Bos taurus FDFT1 (Squalene synthase)

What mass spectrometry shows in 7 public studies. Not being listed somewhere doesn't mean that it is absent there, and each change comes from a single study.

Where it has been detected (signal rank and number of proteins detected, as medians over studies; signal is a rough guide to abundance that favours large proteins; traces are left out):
- corpus luteum  #460 of 1700 (1 study)
- MDBK cells  #1000 of 3100 (1 study)
- MDBK cells (Bos taurus with Caprine alphaherpesvirus 1)  #1100 of 3100 (1 study)
- cumulus cells  #940 of 2100 (1 study)
- rumen epithelium  #1700 of 3000 (1 study)
- testis  #2200 of 4400 (1 study)
- granulosa cells  #2800 of 4100 (1 study)
- myoblasts  #3200 of 4800 (1 study)

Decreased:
- corpus luteum of German Fleckvieh dairy cows; estrous cycle day >18 vs day 13-17 (regression): 5.3-fold (n=8)